**smg-1 – Serine/threonine-protein kinase smg-1 in Caenorhabditis elegans [O01510]**

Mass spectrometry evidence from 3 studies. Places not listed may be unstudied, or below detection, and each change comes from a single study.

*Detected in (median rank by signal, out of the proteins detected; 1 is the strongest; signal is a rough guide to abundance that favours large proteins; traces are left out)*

* young adult — no. 2900 of 5400 (1 study)
* whole animal — no. 3300 of 5500 (2 studies, 3300 to 3400)

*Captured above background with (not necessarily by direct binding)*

* UFD-3 TurboID pull-down vs no TurboID control, in streptavidin pull-downs from Caenorhabditis elegans worms: 19-fold (n=3)